# Sus scrofa DNA polymerase delta interacting protein 3 (POLDIP3)

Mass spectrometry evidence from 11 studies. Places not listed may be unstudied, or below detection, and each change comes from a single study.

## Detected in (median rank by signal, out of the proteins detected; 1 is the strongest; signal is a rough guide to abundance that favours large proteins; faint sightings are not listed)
* pancreas  #1900 of 6500 (2 studies, 1800 to 2000)
* IPEC-J2 cells (Sus scrofa with Salmonella enterica)  #1200 of 2100 (1 study)
* duodenum  #1700 of 3500 (1 study)
* pancreatic ductal organoids  #2700 of 8300 (1 study)
* ileum  #1800 of 3300 (1 study)
* anterior pituitary cells  #2700 of 6400 (1 study)
* right atrium  #2600 of 5200 (1 study)
* right ventricle  #2600 of 5000 (1 study)
* left atrium  #2600 of 5200 (1 study)
* lung  #2800 of 4600 (1 study)
* left ventricle  #2900 of 5000 (1 study)
* lung  #3400 of 6100 (1 study)
* liver  #3400 of 5600 (1 study)
* pituitary gland  #3800 of 6400 (1 study)